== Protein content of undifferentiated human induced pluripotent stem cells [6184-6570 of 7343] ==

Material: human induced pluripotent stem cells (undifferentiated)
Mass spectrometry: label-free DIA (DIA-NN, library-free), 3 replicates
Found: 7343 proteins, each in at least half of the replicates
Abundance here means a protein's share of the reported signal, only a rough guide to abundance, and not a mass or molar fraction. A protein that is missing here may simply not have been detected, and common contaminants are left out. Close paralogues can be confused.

rank	gene	accession	abundance (ppm)
6184	PCBD2	Q9H0N5	3.7
6185	GEMIN2	O14893	3.7
6186	TMT1B	Q6UX53	3.7
6187	RECQL4	O94761	3.7
6188	SIRT2	Q8IXJ6	3.7
6189	CD109	Q6YHK3	3.7
6190	ARL10	Q8N8L6	3.7
6191	KNSTRN	Q9Y448	3.7
6192	KLHL42	Q9P2K6	3.7
6193	SMAD5	Q99717	3.7
6194	NACC2	Q96BF6	3.7
6195	RNF10	Q8N5U6	3.7
6196	DYNC2I1	Q8WVS4	3.7
6197	TANGO6	Q9C0B7	3.7
6198	CEP135	Q66GS9	3.7
6199	MAF1	Q9H063	3.7
6200	FAM83H	Q6ZRV2	3.7
6201	OPTN	Q96CV9	3.7
6202	EPS8	Q12929	3.7
6203	ARB2A	Q8WUF8	3.7
6204	GALNT14	Q96FL9	3.7
6205	METTL2B	Q6P1Q9	3.7
6206	SLC35C2	Q9NQQ7	3.7
6207	SERAC1	Q96JX3	3.7
6208	PXMP4	Q9Y6I8	3.7
6209	ADCK1	Q86TW2	3.7
6210	MROH1	Q8NDA8	3.7
6211	LZTFL1	Q9NQ48	3.7
6212	CYGB	Q8WWM9	3.7
6213	TMTC4/TMTC3	Q5T4D3	3.7
6214	DIP2A	Q14689	3.6
6215	PIF1	Q9H611	3.6
6216	STRADA	Q7RTN6	3.6
6217	ABL1	P00519	3.6
6218	MSL2	Q9HCI7	3.6
6219	PAQR3	Q6TCH7	3.6
6220	CENPN	Q96H22	3.6
6221	FLT4	P35916	3.6
6222	AIFM2	Q9BRQ8	3.6
6223	JRK	O75564	3.6
6224	IPO13	O94829	3.6
6225	IFI35	P80217	3.6
6226	GNPDA2	Q8TDQ7	3.6
6227	BLTP3B	A0JNW5	3.6
6228	ARRB1	P49407	3.6
6229	TTC39B	Q5VTQ0	3.6
6230	ABCD1	P33897	3.6
6231	KNL1	Q8NG31	3.6
6232	NFKBIL1	Q9UBC1	3.6
6233	DES	P17661	3.6
6234	MAFG/MAFF	O15525	3.6
6235	FCHSD1	Q86WN1	3.6
6236	CCDC91	Q7Z6B0	3.6
6237	DCP1A	Q9NPI6	3.6
6238	FBP1	P09467	3.6
6239	IRF2BP2	Q7Z5L9	3.6
6240	TPD52L1	Q16890	3.6
6241	MINDY2	Q8NBR6	3.6
6242	MMAA	Q8IVH4	3.6
6243	RAB27A	P51159	3.5
6244	CERK	Q8TCT0	3.5
6245	DCHS1	Q96JQ0	3.5
6246	NUDT10/NUDT11	Q8NFP7	3.5
6247	CC2D1B	Q5T0F9	3.5
6248	TIMP1	P01033	3.5
6249	MAGI2	Q86UL8	3.5
6250	NEBL	O76041	3.5
6251	KDM5D	Q9BY66	3.5
6252	KHDC4	Q7Z7F0	3.5
6253	DBI	P07108	3.5
6254	TBCK	Q8TEA7	3.5
6255	AKT1	P31749	3.5
6256	ABHD4	Q8TB40	3.5
6257	INO80B	Q9C086	3.5
6258	TNFRSF8	P28908	3.5
6259	PSMG4	Q5JS54	3.5
6260	RCBTB1	Q8NDN9	3.5
6261	TC2N	Q8N9U0	3.5
6262	RNF130	Q86XS8	3.5
6263	MAPKAPK5	Q8IW41	3.5
6264	BRSK2	Q8IWQ3	3.5
6265	LCMT2	O60294	3.5
6266	GRPR	P30550	3.5
6267	SYT7	O43581	3.5
6268	ZC3H7A	Q8IWR0	3.5
6269	ABHD14B	Q96IU4	3.5
6270	DNASE1L1	P49184	3.5
6271	NANP	Q8TBE9	3.5
6272	NCOA4	Q13772	3.5
6273	FANCB	Q8NB91	3.5
6274	CRYBB1	P53674	3.5
6275	MLST8	Q9BVC4	3.5
6276	PHAF1	Q9BSU1	3.5
6277	RND2	P52198	3.5
6278	IDS	P22304	3.5
6279	ABCB10	Q9NRK6	3.5
6280	PHF20	Q9BVI0	3.4
6281	PDLIM4	P50479	3.4
6282	HECTD4	Q9Y4D8	3.4
6283	L3HYPDH	Q96EM0	3.4
6284	CDH6	P55285	3.4
6285	PMM1	Q92871	3.4
6286	A2ML1	A8K2U0	3.4
6287	CELSR2	Q9HCU4	3.4
6288	AGAP3	Q96P47	3.4
6289	AFAP1	Q8N556	3.4
6290	SERPINB7	O75635	3.4
6291	DGKE	P52429	3.4
6292	KLHL26	Q53HC5	3.4
6293	DOK1	Q99704	3.4
6294	TMEM132A	Q24JP5	3.4
6295	ZNF587B	E7ETH6	3.4
6296	RAB11FIP4	Q86YS3	3.4
6297	SARM1	Q6SZW1	3.4
6298	DTD2	Q96FN9	3.4
6299	PRKG1	Q13976	3.4
6300	MYCN	P04198	3.4
6301	TNFAIP8L1	Q8WVP5	3.4
6302	FRMD4A	Q9P2Q2	3.4
6303	ATF6B	Q99941	3.3
6304	ASB6	Q9NWX5	3.3
6305	EFR3B	Q9Y2G0	3.3
6306	ZC3H10	Q96K80	3.3
6307	NPHP3	Q7Z494	3.3
6308	HVCN1	Q96D96	3.3
6309	RUFY2	Q8WXA3	3.3
6310	ANKRD13A	Q8IZ07	3.3
6311	RABGGTB	P53611	3.3
6312	CADPS2	Q86UW7	3.3
6313	HMG20B	Q9P0W2	3.3
6314	TMEM200A	Q86VY9	3.3
6315	GK2	Q14410	3.3
6316	LPCAT2	Q7L5N7	3.3
6317	CBLB	Q13191	3.3
6318	ERRFI1	Q9UJM3	3.3
6319	TRPC4	Q9UBN4	3.3
6320	ZNF316	A6NFI3	3.3
6321	ELOVL6	Q9H5J4	3.3
6322	FBN1	P35555	3.3
6323	TRMT2B	Q96GJ1	3.3
6324	KLHL25	Q9H0H3	3.3
6325	CDKL5/PRKD3/PRKD1/…	O76039	3.3
6326	GRAMD2B	Q96HH9	3.3
6327	GALNT12	Q8IXK2	3.3
6328	BPIFB1	Q8TDL5	3.3
6329	TECPR2	O15040	3.3
6330	FAM241B	Q96D05	3.3
6331	RFTN1	Q14699	3.3
6332	BAP1	Q92560	3.3
6333	ADCY6	O43306	3.3
6334	ING3	Q9NXR8	3.2
6335	SLC22A17	Q8WUG5	3.2
6336	AMIGO3	Q86WK7	3.2
6337	RBM41	Q96IZ5	3.2
6338	MPC1	Q9Y5U8	3.2
6339	FEZ2	Q9UHY8	3.2
6340	IL36G	Q9NZH8	3.2
6341	FAM107B	Q9H098	3.2
6342	PTCD2	Q8WV60	3.2
6343	SNX13	Q9Y5W8	3.2
6344	SLC39A1	Q9NY26	3.2
6345	STAP2	Q9UGK3	3.2
6346	IFT74	Q96LB3	3.2
6347	PEX7	O00628	3.2
6348	INO80D	Q53TQ3	3.2
6349	POLR1H	Q9P1U0	3.2
6350	ABCA3	Q99758	3.2
6351	GARRE1	O15063	3.2
6352	ATG2A	Q2TAZ0	3.2
6353	RGL2	O15211	3.2
6354	TFAP4	Q01664	3.2
6355	ASTE1	Q2TB18	3.2
6356	GINS4	Q9BRT9	3.2
6357	KLHL5	Q96PQ7	3.2
6358	HECW2	Q9P2P5	3.2
6359	DDIT4	Q9NX09	3.2
6360	ZNF114	Q8NC26	3.2
6361	TKTL2	Q9H0I9	3.2
6362	MMP2	P08253	3.2
6363	PHC2	Q8IXK0	3.2
6364	ANKRD52	Q8NB46	3.2
6365	PEX10	O60683	3.2
6366	FITM2	Q8N6M3	3.2
6367	COMMD2	Q86X83	3.2
6368	SLC44A3	Q8N4M1	3.1
6369	FAM8A1	Q9UBU6	3.1
6370	SEMA5B	Q9P283	3.1
6371	GFOD1	Q9NXC2	3.1
6372	FGD5	Q6ZNL6	3.1
6373	WIPF2	Q8TF74	3.1
6374	GPRASP2	Q96D09	3.1
6375	ZNF574	Q6ZN55	3.1
6376	PLAUR	Q03405	3.1
6377	NUAK2	Q9H093	3.1
6378	GPN2	Q9H9Y4	3.1
6379	PPP3R1	P63098	3.1
6380	SNX18	Q96RF0	3.1
6381	RARRES2	Q99969	3.1
6382	SGCB	Q16585	3.1
6383	NEK1	Q96PY6	3.1
6384	BCLAF3	A2AJT9	3.1
6385	PARVB	Q9HBI1	3.1
6386	WDR19	Q8NEZ3	3.1
6387	GALNT11	Q8NCW6	3.1
6388	DOHH	Q9BU89	3.1
6389	N4BP2L2	Q92802	3.1
6390	PALB2	Q86YC2	3.1
6391	TMA7	Q9Y2S6	3.1
6392	MAP1A	P78559	3.1
6393	RPE	Q96AT9	3.1
6394	FER	P16591	3.1
6395	MAGI3	Q5TCQ9	3.1
6396	ZER1	Q7Z7L7	3.1
6397	SLC35E2B	P0CK96	3.1
6398	CEP72	Q9P209	3.1
6399	GLS2	Q9UI32	3.1
6400	MOCOS	Q96EN8	3.1
6401	FCHO2	Q0JRZ9	3.1
6402	PFDN4	Q9NQP4	3.1
6403	RAPGEF6/RAPGEF2	Q8TEU7	3.1
6404	MFSD8	Q8NHS3	3.1
6405	PIK3CA	P42336	3.1
6406	MADD	Q8WXG6	3.1
6407	SNX15	Q9NRS6	3.1
6408	PIK3CB	P42338	3.1
6409	GSTA4	O15217	3.1
6410	KIFAP3	Q92845	3.1
6411	RBP7	Q96R05	3.1
6412	YIPF6	Q96EC8	3
6413	TSPY2/TSPY3/TSPY4/…	A6NKD2	3
6414	DTNA	Q9Y4J8	3
6415	IBTK	Q9P2D0	3
6416	TMEM184C	Q9NVA4	3
6417	NCKAP5	O14513	3
6418	SLC25A25	Q6KCM7	3
6419	RPP21	Q9H633	3
6420	PRR36	Q9H6K5	3
6421	SLX4IP	Q5VYV7	3
6422	SAC3D1	A6NKF1	3
6423	HAUS4	Q9H6D7	3
6424	WDTC1	Q8N5D0	3
6425	GOLGA8O/GOLGA8N/GOLGA8S/…	A6NCC3	3
6426	ZBED4	O75132	3
6427	SELENOO	Q9BVL4	3
6428	VAMP4	O75379	3
6429	ABCA1	O95477	3
6430	UNC5B	Q8IZJ1	3
6431	TOR4A	Q9NXH8	3
6432	SUCO	Q9UBS9	3
6433	NFIL3	Q16649	3
6434	PCYT1B	Q9Y5K3	3
6435	PEX11G	Q96HA9	3
6436	MPND	Q8N594	3
6437	ARHGAP22	Q7Z5H3	3
6438	NEURL4	Q96JN8	3
6439	TOM1L2	Q6ZVM7	3
6440	SLC6A9	P48067	3
6441	CYRIA	Q9H0Q0	3
6442	NUDT8	Q8WV74	3
6443	SIX5	Q8N196	3
6444	MCOLN1	Q9GZU1	3
6445	ATP8B2	P98198	3
6446	HAS3	O00219	2.9
6447	NUDT4B/NUDT4	A0A024RBG1	2.9
6448	DIABLO	Q9NR28	2.9
6449	ITFG2	Q969R8	2.9
6450	TXNRD2	Q9NNW7	2.9
6451	ACP5	P13686	2.9
6452	RFWD3	Q6PCD5	2.9
6453	MMADHC	Q9H3L0	2.9
6454	ACOT1	Q86TX2	2.9
6455	NUDT14	O95848	2.9
6456	IKBKG	Q9Y6K9	2.9
6457	CBFA2T2	O43439	2.9
6458	PPM1L	Q5SGD2	2.9
6459	DPY19L4	Q7Z388	2.9
6460	FAM117B	Q6P1L5	2.9
6461	MLKL	Q8NB16	2.9
6462	UBASH3B	Q8TF42	2.9
6463	AMY1B/AMY1C/AMY1A	P0DTE7	2.9
6464	TMEM63A	O94886	2.9
6465	BTBD2	Q9BX70	2.9
6466	PPP1R3D	O95685	2.9
6467	EMILIN1	Q9Y6C2	2.9
6468	PDGFRB	P09619	2.9
6469	PIAS3	Q9Y6X2	2.9
6470	GTDC1	Q4AE62	2.9
6471	CLDN1	O95832	2.9
6472	ZNF460	Q14592	2.9
6473	TSPYL2	Q9H2G4	2.9
6474	UCK1	Q9HA47	2.9
6475	SLC2A4	P14672	2.9
6476	FBXW8	Q8N3Y1	2.9
6477	ARHGAP28	Q9P2N2	2.8
6478	PIBF1	Q8WXW3	2.8
6479	TRPM7	Q96QT4	2.8
6480	STARD3	Q14849	2.8
6481	TAX1BP1	Q86VP1	2.8
6482	CNOT4	O95628	2.8
6483	DUSP6	Q16828	2.8
6484	CTNND2	Q9UQB3	2.8
6485	RASSF3	Q86WH2	2.8
6486	ZNF865	P0CJ78	2.8
6487	FIGNL1	Q6PIW4	2.8
6488	TCP11L1	Q9NUJ3	2.8
6489	TTC7A	Q9ULT0	2.8
6490	CHMP1B	Q7LBR1	2.8
6491	MTMR3	Q13615	2.8
6492	ICA1	Q05084	2.8
6493	SYVN1	Q86TM6	2.8
6494	MET	P08581	2.8
6495	LRAT	O95237	2.8
6496	MARK4	Q96L34	2.8
6497	DYNLL2	Q96FJ2	2.8
6498	PCNX3	Q9H6A9	2.8
6499	APPL2	Q8NEU8	2.8
6500	DPEP3	Q9H4B8	2.8
6501	ARL13B	Q3SXY8	2.8
6502	TFDP2	Q14188	2.8
6503	ARHGAP39	Q9C0H5	2.8
6504	SCRN3	Q0VDG4	2.8
6505	ARHGEF26	Q96DR7	2.8
6506	GMEB2	Q9UKD1	2.7
6507	PHF1	O43189	2.7
6508	GFER	P55789	2.7
6509	SLC26A11	Q86WA9	2.7
6510	MIB1	Q86YT6	2.7
6511	CDC42EP3	Q9UKI2	2.7
6512	TEPSIN	Q96N21	2.7
6513	C1D	Q13901	2.7
6514	PAQR8	Q8TEZ7	2.7
6515	SIPA1L2	Q9P2F8	2.7
6516	SHROOM3	Q8TF72	2.7
6517	UBXN2A	P68543	2.7
6518	SERINC5	Q86VE9	2.7
6519	PHF21A	Q96BD5	2.7
6520	CACNB3	P54284	2.7
6521	DBF4	Q9UBU7	2.7
6522	ATXN1L	P0C7T5	2.7
6523	MBOAT1	Q6ZNC8	2.7
6524	FAM53C	Q9NYF3	2.7
6525	USP6NL	Q92738	2.7
6526	ANKRD27	Q96NW4	2.7
6527	CTIF	O43310	2.7
6528	LCORL	Q8N3X6	2.7
6529	ITGB3BP	Q13352	2.7
6530	ZC3H8	Q8N5P1	2.7
6531	BTN2A1	Q7KYR7	2.7
6532	POLR2M	P0CAP2	2.7
6533	MAMDC2	Q7Z304	2.7
6534	USP54	Q70EL1	2.7
6535	ZNF521	Q96K83	2.7
6536	IFIT5	Q13325	2.7
6537	ZNF44/ZNF563	P15621	2.7
6538	CLIP1	P30622	2.7
6539	TRPM4	Q8TD43	2.7
6540	RPS6KA5/RPS6KA4	O75582	2.7
6541	GORAB	Q5T7V8	2.7
6542	LRP8	Q14114	2.7
6543	HGH1	Q9BTY7	2.7
6544	TMEM67	Q5HYA8	2.7
6545	TRIM4	Q9C037	2.7
6546	SLFN5	Q08AF3	2.7
6547	SGSM3	Q96HU1	2.7
6548	IRS1	P35568	2.7
6549	BBS2	Q9BXC9	2.6
6550	RASA4	O43374	2.6
6551	NAT8L	Q8N9F0	2.6
6552	NHSL3	Q9P206	2.6
6553	BNC2	Q6ZN30	2.6
6554	SPRY4	Q9C004	2.6
6555	DIP2C	Q9Y2E4	2.6
6556	POLR3H	Q9Y535	2.6
6557	POC1A	Q8NBT0	2.6
6558	ZDHHC12	Q96GR4	2.6
6559	LIPT1	Q9Y234	2.6
6560	ERF	P50548	2.6
6561	CDA	P32320	2.6
6562	RBKS	Q9H477	2.6
6563	TMEM127	O75204	2.6
6564	R3HDM1	Q15032	2.6
6565	MON1A	Q86VX9	2.6
6566	UQCC3	Q6UW78	2.6
6567	FYCO1	Q9BQS8	2.6
6568	ZNF260	Q3ZCT1	2.6
6569	SMO	Q99835	2.6
6570	REXO1	Q8N1G1	2.6